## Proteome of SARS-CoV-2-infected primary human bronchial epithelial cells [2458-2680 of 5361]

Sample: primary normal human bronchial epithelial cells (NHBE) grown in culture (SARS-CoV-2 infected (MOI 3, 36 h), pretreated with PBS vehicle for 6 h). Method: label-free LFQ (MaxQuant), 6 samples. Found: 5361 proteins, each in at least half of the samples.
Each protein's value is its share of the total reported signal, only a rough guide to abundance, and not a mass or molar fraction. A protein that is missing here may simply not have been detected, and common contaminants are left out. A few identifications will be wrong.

• S100A4 – Protein S100-A4  25 ppm
• GMDS – GDP-mannose 4,6 dehydratase  25 ppm
• EFNB1 – Ephrin-B1  25 ppm
• LY6D – Lymphocyte antigen 6D  25 ppm
• PDCD4 – Programmed cell death protein 4  25 ppm
• ZDHHC5 – Palmitoyltransferase ZDHHC5  25 ppm
• MRPS23 – Small ribosomal subunit protein mS23  25 ppm
• LSG1 – Large subunit GTPase 1 homolog  25 ppm
• NPEPL1 – Probable aminopeptidase NPEPL1  25 ppm
• MPZL1 – Myelin protein zero-like protein 1  25 ppm
• TXN2 – Thioredoxin, mitochondrial  25 ppm
• FOXK1 – Forkhead box protein K1  25 ppm
• USP47 – Ubiquitin carboxyl-terminal hydrolase 47  25 ppm
• ERAP1 – Endoplasmic reticulum aminopeptidase 1  25 ppm
• GGA1 – ADP-ribosylation factor-binding protein GGA1  25 ppm
• MTREX – Exosome RNA helicase MTR4  25 ppm
• HSPBP1 – Hsp70-binding protein 1  25 ppm
• NT5DC2 – 5'-nucleotidase domain-containing protein 2  25 ppm
• DHRS4 – Dehydrogenase/reductase SDR family member 4  25 ppm
• ALDH3A1 – Aldehyde dehydrogenase, dimeric NADP-preferring  25 ppm
• DAP3 – Small ribosomal subunit protein mS29  25 ppm
• WDR47 – WD repeat-containing protein 47  25 ppm
• NCF2 – Neutrophil cytosol factor 2  25 ppm
• ARK2N – Protein ARK2N  25 ppm
• ITPK1 – Inositol-tetrakisphosphate 1-kinase  25 ppm
• SLC25A13 – Electrogenic aspartate/glutamate antiporter SLC25A13, mitochondrial  25 ppm
• RPL22L1 – Ribosomal protein eL22-like  25 ppm
• RTN1 – Reticulon-1  25 ppm
• DDX18 – ATP-dependent RNA helicase DDX18  25 ppm
• TM9SF4 – Transmembrane 9 superfamily member 4  25 ppm
• WBP2 – WW domain-binding protein 2  25 ppm
• EIF2B3 – Translation initiation factor eIF2B subunit gamma  25 ppm
• SERF2 – Small EDRK-rich factor 2  25 ppm
• STK39 – STE20/SPS1-related proline-alanine-rich protein kinase  25 ppm
• RPF2 – Ribosome production factor 2 homolog  25 ppm
• MPHOSPH10 – U3 small nucleolar ribonucleoprotein protein MPP10  25 ppm
• REEP3 – Receptor expression-enhancing protein 3  24 ppm
• IL36RN – Interleukin-36 receptor antagonist protein  24 ppm
• EMC7 – Endoplasmic reticulum membrane protein complex subunit 7  24 ppm
• HS1BP3 – HCLS1-binding protein 3  24 ppm
• PRKD2 – Serine/threonine-protein kinase D2  24 ppm
• DCTN6 – Dynactin subunit 6  24 ppm
• TMPRSS11E – Transmembrane protease serine 11E  24 ppm
• GABARAPL2 – Gamma-aminobutyric acid receptor-associated protein-like 2  24 ppm
• BPNT2 – Golgi-resident adenosine 3',5'-bisphosphate 3'-phosphatase  24 ppm
• EXOC2 – Exocyst complex component 2  24 ppm
• MICOS10 – MICOS complex subunit MIC10  24 ppm
• TBC1D23 – TBC1 domain family member 23  24 ppm
• DERPC – Decreased expression in renal and prostate cancer protein  24 ppm
• GFM1 – Elongation factor G, mitochondrial  24 ppm
• SOAT1 – Sterol O-acyltransferase 1  24 ppm
• TPM2 – Tropomyosin beta chain  24 ppm
• MRPL12 – Large ribosomal subunit protein bL12m  24 ppm
• CUX1 – Protein CASP  24 ppm
• ADRM1 – Proteasomal ubiquitin receptor ADRM1  24 ppm
• STON2 – Stonin-2  24 ppm
• MRPS22 – Small ribosomal subunit protein mS22  24 ppm
• SPECC1 – Cytospin-B  24 ppm
• BRCC3 – Lys-63-specific deubiquitinase BRCC36  24 ppm
• IRF3 – Interferon regulatory factor 3  24 ppm
• RAP2B – Ras-related protein Rap-2b  24 ppm
• CAPN7 – Calpain-7  24 ppm
• USP39 – Ubiquitin carboxyl-terminal hydrolase 39  24 ppm
• CLASP2 – CLIP-associating protein 2  24 ppm
• FHL3 – Four and a half LIM domains protein 3  24 ppm
• CDK18 – Cyclin-dependent kinase 18  24 ppm
• STING1 – Stimulator of interferon genes protein  24 ppm
• ADAM8 – Disintegrin and metalloproteinase domain-containing protein 8  24 ppm
• CLPB – Mitochondrial disaggregase  24 ppm
• SMARCA4 – SWI/SNF-related matrix-associated actin-dependent regulator of chromatin subfamily A member 4  24 ppm
• CLIP4 – CAP-Gly domain-containing linker protein 4  24 ppm
• MRPS7 – Small ribosomal subunit protein uS7m  24 ppm
• SEC62 – Translocation protein SEC62  24 ppm
• PDPK1/PDPK2P – 3-phosphoinositide-dependent protein kinase 1  24 ppm
• MBOAT2 – Membrane-bound glycerophospholipid O-acyltransferase 2  24 ppm
• CD151 – CD151 antigen  24 ppm
• MOV10 – Helicase MOV-10  24 ppm
• PPP1R8 – Nuclear inhibitor of protein phosphatase 1  24 ppm
• XPO7 – Exportin-7  24 ppm
• NAT10 – RNA cytidine acetyltransferase  24 ppm
• EOGT – EGF domain-specific O-linked N-acetylglucosamine transferase  23 ppm
• EIF2B2 – Translation initiation factor eIF2B subunit beta  23 ppm
• SEC24A – Protein transport protein Sec24A  23 ppm
• DPM1 – Dolichol-phosphate mannosyltransferase subunit 1  23 ppm
• RAB8B – Ras-related protein Rab-8B  23 ppm
• EHBP1 – EH domain-binding protein 1  23 ppm
• SLC25A10 – Mitochondrial dicarboxylate carrier  23 ppm
• H2BC21/H2BC3/H2BC17/… – Histone H2B type 2-E  23 ppm
• CCDC9 – Coiled-coil domain-containing protein 9  23 ppm
• PCDH1 – Protocadherin-1  23 ppm
• NDUFB4 – NADH dehydrogenase [ubiquinone] 1 beta subcomplex subunit 4  23 ppm
• LARP4 – La-related protein 4  23 ppm
• SRA1 – Steroid receptor RNA activator 1  23 ppm
• SMAD2 – Mothers against decapentaplegic homolog 2  23 ppm
• CSK – Tyrosine-protein kinase CSK  23 ppm
• GPC1 – Glypican-1  23 ppm
• ADGRG1 – Adhesion G-protein coupled receptor G1  23 ppm
• EIF2B5 – Translation initiation factor eIF2B subunit epsilon  23 ppm
• NCK2 – Cytoplasmic protein NCK2  23 ppm
• GSTT1 – Glutathione S-transferase theta-1  23 ppm, detected in 5 of 6
• HOOK1 – Protein Hook homolog 1  23 ppm
• EFL1 – Elongation factor-like GTPase 1  23 ppm
• HDHD5 – Haloacid dehalogenase-like hydrolase domain-containing 5  23 ppm
• RBM10 – RNA-binding protein 10  23 ppm
• PRPSAP1 – Phosphoribosyl pyrophosphate synthase-associated protein 1  23 ppm
• SRC – Proto-oncogene tyrosine-protein kinase Src  23 ppm
• EMC2 – ER membrane protein complex subunit 2  23 ppm
• CFL2 – Cofilin-2  23 ppm
• MTCL1 – Microtubule cross-linking factor 1  23 ppm
• NUP88 – Nuclear pore complex protein Nup88  23 ppm
• MAN2A1 – Alpha-mannosidase 2  23 ppm
• ZC3H18 – Zinc finger CCCH domain-containing protein 18  23 ppm
• GATD1 – Glutamine amidotransferase-like class 1 domain-containing protein 1  23 ppm
• TBCE – Tubulin-specific chaperone E  23 ppm
• MTM1 – Myotubularin  23 ppm
• PIK3R4 – Phosphoinositide 3-kinase regulatory subunit 4  23 ppm
• MRPL3 – Large ribosomal subunit protein uL3m  23 ppm
• TNIP1 – TNFAIP3-interacting protein 1  23 ppm
• YTHDC1 – YTH domain-containing protein 1  23 ppm
• MAPKAPK2 – MAP kinase-activated protein kinase 2  23 ppm
• FCHO2 – F-BAR domain only protein 2  23 ppm
• RBMS2 – RNA-binding motif, single-stranded-interacting protein 2  23 ppm
• VPS13C – Intermembrane lipid transfer protein VPS13C  23 ppm
• TRAPPC8 – Trafficking protein particle complex subunit 8  23 ppm
• CCDC85C – Coiled-coil domain-containing protein 85C  23 ppm
• CBFB – Core-binding factor subunit beta  23 ppm
• PRAG1 – Inactive tyrosine-protein kinase PRAG1  23 ppm
• HSPB8 – Heat shock protein beta-8  23 ppm
• NOP2 – 28S rRNA (cytosine(4447)-C(5))-methyltransferase  23 ppm
• XRN1 – 5'-3' exoribonuclease 1  23 ppm
• UBAP1 – Ubiquitin-associated protein 1  23 ppm
• CHTOP – Chromatin target of PRMT1 protein  23 ppm
• EEF1AKMT4-ECE2/ECE2 – EEF1AKMT4-ECE2 readthrough transcript protein  23 ppm
• CLPX – ATP-dependent clpX-like chaperone, mitochondrial  22 ppm
• TMEM30A – Cell cycle control protein 50A  22 ppm
• TSNAX – Translin-associated protein X  22 ppm
• TMEM245 – Transmembrane protein 245  22 ppm
• HNRNPLL – Heterogeneous nuclear ribonucleoprotein L-like  22 ppm
• MIPEP – Mitochondrial intermediate peptidase  22 ppm
• PFDN1 – Prefoldin subunit 1  22 ppm
• MAP3K20 – Mitogen-activated protein kinase kinase kinase 20  22 ppm
• HMOX1 – Heme oxygenase 1  22 ppm
• PRCP – Lysosomal Pro-X carboxypeptidase  22 ppm
• CANT1 – Soluble calcium-activated nucleotidase 1  22 ppm
• STK38 – Serine/threonine-protein kinase 38  22 ppm
• PHLDA2 – Pleckstrin homology-like domain family A member 2  22 ppm
• INHBA – Inhibin beta A chain  22 ppm
• CHID1 – Chitinase domain-containing protein 1  22 ppm
• CPSF7 – Cleavage and polyadenylation specificity factor subunit 7  22 ppm
• NRBF2 – Nuclear receptor-binding factor 2  22 ppm
• SPINT2 – Kunitz-type protease inhibitor 2  22 ppm
• ZFPL1 – Zinc finger protein-like 1  22 ppm
• CASP6 – Caspase-6  22 ppm
• TIMM9 – Mitochondrial import inner membrane translocase subunit Tim9  22 ppm
• TBC1D10B – TBC1 domain family member 10B  22 ppm
• MCC – Colorectal mutant cancer protein  22 ppm
• SLC27A4 – Long-chain fatty acid transport protein 4  22 ppm
• NDUFAF2 – NADH dehydrogenase [ubiquinone] 1 alpha subcomplex assembly factor 2  22 ppm
• SMU1 – WD40 repeat-containing protein SMU1  22 ppm
• PTGES2 – Prostaglandin E synthase 2  22 ppm
• SON – Protein SON  22 ppm
• TPBG – Trophoblast glycoprotein  22 ppm
• TSTD1 – Thiosulfate:glutathione sulfurtransferase  22 ppm
• TUBGCP2 – Gamma-tubulin complex component 2  22 ppm
• MRPS11 – Small ribosomal subunit protein uS11m  22 ppm
• CDS2 – Phosphatidate cytidylyltransferase 2  22 ppm
• RP2 – Protein XRP2  22 ppm
• STBD1 – Starch-binding domain-containing protein 1  22 ppm
• ARMC1 – Armadillo repeat-containing protein 1  22 ppm
• SRPRB – Signal recognition particle receptor subunit beta  22 ppm
• NOSIP – Nitric oxide synthase-interacting protein  22 ppm
• PIP4K2B – Phosphatidylinositol 5-phosphate 4-kinase type-2 beta  22 ppm
• LRRC40 – Leucine-rich repeat-containing protein 40  22 ppm
• EIPR1 – EARP and GARP complex-interacting protein 1  22 ppm
• ANKHD1 – Ankyrin repeat and KH domain-containing protein 1  22 ppm
• BCAM – Basal cell adhesion molecule  22 ppm
• RAB11A – Ras-related protein Rab-11A  22 ppm
• RND3 – Rho-related GTP-binding protein RhoE  22 ppm
• PPP1R14C – Protein phosphatase 1 regulatory subunit 14C  22 ppm
• RUFY1 – RUN and FYVE domain-containing protein 1  22 ppm
• PREB – Guanine nucleotide-exchange factor SEC12  22 ppm
• GNE – Bifunctional UDP-N-acetylglucosamine 2-epimerase/N-acetylmannosamine kinase  21 ppm
• MTMR6 – Phosphatidylinositol-3,5-bisphosphate 3-phosphatase MTMR6  21 ppm
• ELP1 – Elongator complex protein 1  21 ppm
• MYDGF – Myeloid-derived growth factor  21 ppm
• NUP160 – Nuclear pore complex protein Nup160  21 ppm
• SUPT5H – Transcription elongation factor SPT5  21 ppm
• CDK6 – Cyclin-dependent kinase 6  21 ppm
• NCBP1 – Nuclear cap-binding protein subunit 1  21 ppm
• COMMD9 – COMM domain-containing protein 9  21 ppm
• SSBP1 – Single-stranded DNA-binding protein, mitochondrial  21 ppm
• PHACTR4 – Phosphatase and actin regulator 4  21 ppm
• HIBADH – 3-hydroxyisobutyrate dehydrogenase, mitochondrial  21 ppm
• GMFB – Glia maturation factor beta  21 ppm
• TMEM214 – Transmembrane protein 214  21 ppm
• PRPSAP2 – Phosphoribosyl pyrophosphate synthase-associated protein 2  21 ppm
• LCMT1 – Leucine carboxyl methyltransferase 1  21 ppm
• DTX3L – E3 ubiquitin-protein ligase DTX3L  21 ppm
• AKT1S1 – Proline-rich AKT1 substrate 1  21 ppm
• NDUFB9 – NADH dehydrogenase [ubiquinone] 1 beta subcomplex subunit 9  21 ppm
• LRSAM1 – E3 ubiquitin-protein ligase LRSAM1  21 ppm
• REXO2 – Oligoribonuclease, mitochondrial  21 ppm
• BAX – Apoptosis regulator BAX  21 ppm
• LNPK – Endoplasmic reticulum junction formation protein lunapark  21 ppm
• ANO10 – Anoctamin-10  21 ppm
• MGST1 – Microsomal glutathione S-transferase 1  21 ppm
• PIGT – GPI-anchor transamidase component PIGT  21 ppm
• RNPS1 – RNA-binding protein with serine-rich domain 1  21 ppm
• EIF1AD – Probable RNA-binding protein EIF1AD  21 ppm
• ATP5MC1/ATP5MC2/ATP5MC3 – ATP synthase F(0) complex subunit C1, mitochondrial  21 ppm, detected in 5 of 6
• PDHX – Pyruvate dehydrogenase protein X component, mitochondrial  21 ppm
• EIF4G3 – Eukaryotic translation initiation factor 4 gamma 3  21 ppm
• VPS16 – Vacuolar protein sorting-associated protein 16 homolog  21 ppm
• POLR2B – DNA-directed RNA polymerase II subunit RPB2  21 ppm
• NOL6 – Nucleolar protein 6  21 ppm
• CHCHD6 – MICOS complex subunit MIC25  21 ppm
• MMP1 – Interstitial collagenase  21 ppm, detected in 5 of 6
• BAD – Bcl2-associated agonist of cell death  21 ppm
• RBM15 – RNA-binding protein 15  21 ppm
• HEATR1 – HEAT repeat-containing protein 1  21 ppm
• TRIM5 – Tripartite motif-containing protein 5  21 ppm
• PTHLH – Parathyroid hormone-related protein  21 ppm
• MPP7 – MAGUK p55 subfamily member 7  21 ppm